PHYHIP, Phytanoyl-CoA hydroxylase-interacting protein, Homo sapiens

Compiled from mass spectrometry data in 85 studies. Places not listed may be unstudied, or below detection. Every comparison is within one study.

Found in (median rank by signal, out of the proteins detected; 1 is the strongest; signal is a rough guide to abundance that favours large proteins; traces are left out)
dentate gyrus  no. 190 of 4900 (1 study)
temporal cortex  no. 260 of 4800 (2 studies, 250 to 280)
CA1 region of hippocampus  no. 330 of 5300 (1 study)
middle temporal gyrus  no. 300 of 3200 (1 study)
sensorimotor cortex  no. 330 of 3200 (1 study)
entorhinal cortex  no. 410 of 4800 (1 study)
adrenal gland  no. 480 of 6300 (1 study)
perirhinal cortex  no. 430 of 4900 (1 study)
cerebral cortex  no. 560 of 5500 (5 studies, 300 to 690)
motor cortex  no. 420 of 3000 (1 study)
substantia nigra  no. 570 of 4800 (3 studies, 530 to 910)
prefrontal cortex  no. 630 of 5000 (2 studies, 460 to 800)
primary hepatocytes  no. 690 of 5400 (2 studies, 660 to 720)
hippocampus  no. 630 of 4100 (4 studies, 380 to 1300)
Purkinje cells  no. 570 of 3400 (1 study)
occipital cortex  no. 630 of 3800 (1 study)
soleus muscle  no. 780 of 5800 (1 study)
frontal cortex  no. 620 of 3500 (6 studies, 370 to 950)
parietal cortex  no. 700 of 3700 (1 study)
cerebellum  no. 730 of 3700 (5 studies, 140 to 920)
epidermis  no. 620 of 2600 (1 study)
amygdala  no. 540 of 1700 (1 study)
white matter  no. 800 of 3600 (3 studies, 430 to 1200)
temporal lobe  no. 860 of 3800 (1 study)
lymphoma cell lines  no. 1400 of 9100 (1 study)
BE(2)-C cells  no. 1300 of 7400 (1 study)
choroid plexus organoids  no. 1300 of 6300 (1 study)
BT-474 cells  no. 1400 of 8000 (2 studies, 770 to 2100)
iPSC-derived endothelial cells  no. 1400 of 6700 (1 study)
left ventricle  no. 1400 of 6700 (2 studies, 310 to 2500)
premotor cortex  no. 1100 of 3700 (1 study)
brain  no. 1300 of 4700 (5 studies, 140 to 2700)
SH-SY5Y cells  no. 1900 of 8000 (4 studies, 830 to 6500)
colorectal tumor  no. 2200 of 10000 (1 study)
dorsolateral prefrontal cortex  no. 1300 of 2800 (1 study)
medulla oblongata  no. 1300 of 2900 (1 study)
olfactory bulb  no. 1400 of 3000 (2 studies)
brainstem  no. 1700 of 4000 (1 study)
telencephalic organoids  no. 2200 of 5900 (1 study)
meninges  no. 1400 of 2400 (1 study)
cerebral organoids  no. 2800 of 6900 (2 studies, 1100 to 4500)
neurons  no. 2700 of 5800 (1 study)
heart left ventricle  no. 2700 of 5500 (1 study)
skin  no. 2600 of 4800 (1 study)
double-positive cells  no. 2900 of 5800 (1 study)
iPSC-derived neurons  no. 3500 of 8200 (2 studies, 2700 to 4300)
cortical organoids  no. 3100 of 6100 (1 study)
U2OS cells  no. 3900 of 8800 (2 studies, 3800 to 4000)
glioblastoma  no. 4300 of 8300 (2 studies, 1600 to 7000)
iPSC-derived dopaminergic neurons  no. 4500 of 8800 (1 study)
induced neurons  no. 4500 of 8700 (2 studies, 2200 to 6800)
medulloblastoma  no. 4400 of 7700 (2 studies, 3600 to 5100)
iPSC-derived astrocytes (Homo sapiens with JC polyomavirus)  no. 5000 of 7600 (1 study)
medulloblastoma tumor  no. 5200 of 8300 (1 study)
KCNR cells  no. 5600 of 8700 (1 study)

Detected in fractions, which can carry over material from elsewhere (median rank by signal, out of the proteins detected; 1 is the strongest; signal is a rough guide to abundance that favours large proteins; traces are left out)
frontal cortex, sarkosyl-insoluble fraction  no. 120 of 2100 (1 study)
angular gyrus, Sarkosyl-soluble fraction  no. 200 of 4000 (1 study)
angular gyrus, sarkosyl-insoluble fraction  no. 320 of 7500 (1 study)
cerebral cortex, insoluble fraction  no. 200 of 1200 (1 study)
cerebral cortex, sarkosyl-insoluble fraction  no. 330 of 1800 (1 study)
cerebral cortex, synaptoneurosomes  no. 680 of 5400 (1 study)
spinal cord, synaptoneurosomes  no. 880 of 5500 (1 study)
cerebral cortex, microvessels  no. 990 of 6100 (1 study)

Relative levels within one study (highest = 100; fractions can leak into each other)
fractions of MDA-MB-231 cells: motile vesicles 100, blebbisomes 38, large extracellular vesicles 33, small extracellular vesicles 2

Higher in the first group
cortical organoids (IDMA medium) vs undifferentiated iPSCs — 10-week cortical organoids differentiated from human induced pluripotent stem cells vs human induced pluripotent stem cells (UCLiOO017-A-1 line) — quantified only in IDMA organoid (n=3)
cortical organoids (BrainPhys medium) vs undifferentiated iPSCs — 10-week cortical organoids differentiated from human induced pluripotent stem cells vs human induced pluripotent stem cells (UCLiOO017-A-1 line) — quantified only in BrainPhys organoid (n=3)
Ngn2-induced neurons (18 days) vs hiPSCs — human hiPSC-derived Ngn2-induced neurons vs human hiPSCs — 3.4x (n=2)
day 1 vs day 0 of neuronal differentiation — H9 human embryonic stem cells differentiating into induced neurons by NGN2 induction — 12x (n=2)
day 2 vs day 0 of neuronal differentiation — H9 human embryonic stem cells differentiating into induced neurons by NGN2 induction — 13x (n=2)
day 4 vs day 0 of neuronal differentiation — H9 human embryonic stem cells differentiating into induced neurons by NGN2 induction — 4.2x (n=2)
day 6 vs day 0 of neuronal differentiation — H9 human embryonic stem cells differentiating into induced neurons by NGN2 induction — 1.3x (n=2)
day 3 of neuronal differentiation vs undifferentiated iPSCs — human KOLF2.1J iPSCs differentiated into neurons in culture — 8.8x (n=5)
day 7 of neuronal differentiation vs undifferentiated iPSCs — human KOLF2.1J iPSCs differentiated into neurons in culture — 1.7x (n=5)
day 3 vs day 0 of doxycycline-induced NGN3 differentiation — human NGN3-inducible iPSC-derived neurons (NGN3m line) differentiated in culture — quantified only in Day 3 (n=3)
day 5 vs day 0 of doxycycline-induced NGN3 differentiation — human NGN3-inducible iPSC-derived neurons (NGN3m line) differentiated in culture — quantified only in Day 5 (n=3)
H1N1 (MOI 5, 48 h) vs mock infection — human iPSC-derived (KOLF2.1J) neurons differentiated for 21 days — 2x (n=3)
JWJ-01-306 (3 days) vs DMSO — human pancreatic ductal adenocarcinoma cells — 2x (n=3)
differentiation for 10 days vs undifferentiated, wild type — human SH-SY5Y neuroblastoma cells — 1.8x (n=3)
day 60 vs day 40 — intact dorsal forebrain-enriched telencephalic organoids grown from human H9 embryonic stem cells — 2.2x (n=3)

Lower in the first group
c9+FTLD-TDP vs healthy control — brain tissue from human donors — 3.3x (n=10)
toxic epidermal necrolysis vs healthy skin — pan-cytokeratin-positive keratinocytes laser-microdissected from FFPE skin biopsies of people — 2.6x (n=5)
Alzheimer's disease (Braak 4-6) vs non-demented controls (Braak 0-3) — frontal cortex tissue homogenates from human donors — 1.7x (n=30)
cerebral amyloid angiopathy vs non-demented controls (Braak 0-3) — frontal cortex tissue homogenates from human donors — 3.3x (n=5)
retinoic acid in 10% FBS for 6 days vs undifferentiated — human SH-SY5Y neuroblastoma cells — 1.6x (n=3)
retinoic acid in 3% FBS for 6 days vs undifferentiated — human SH-SY5Y neuroblastoma cells — 1.6x (n=3)
temozolomide for 6 days vs untreated — human U251 glioblastoma cells under continuous temozolomide treatment — 3.9x (n=5)
temozolomide for 10 days vs untreated — human U251 glioblastoma cells under continuous temozolomide treatment — 3x (n=5)

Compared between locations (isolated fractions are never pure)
density fraction 4 (endo-lysosomal-enriched EVs) vs fraction 1 (plasma membrane-enriched EVs) — extracellular vesicles isolated by density gradient from postmortem brain tissue of individuals with Alzheimer's disease — 3.6x higher (n=8)
density fraction 8 vs fraction 1 — extracellular vesicles isolated by density gradient from postmortem brain tissue of individuals with Alzheimer's disease — 4.1x higher (n=5)
isolated cerebral vessels vs bulk cortical tissue — cortical brain tissue of healthy adult humans — 6x lower (n=4)
MoVes vs small EVs — extracellular vesicles from human MDA-MB-231 breast cancer cells — 61x higher (n=3)
hSYN1::dTomato+ neurons vs SOX2::EGFP+ progenitors at day 40 — Homo sapiens — 2.8x higher (n=3)
hSYN1::dTomato+ neurons vs SOX2::EGFP+ progenitors at day 60 — Homo sapiens — 3.7x higher (n=3)
hSYN1::dTomato+ neurons vs SOX2::EGFP+ progenitors at day 90 — Homo sapiens — 2.8x higher (n=3)
hSYN1::dTomato+ neurons vs SOX2::EGFP+ progenitors at day 120 — Homo sapiens — 1.8x higher (n=3)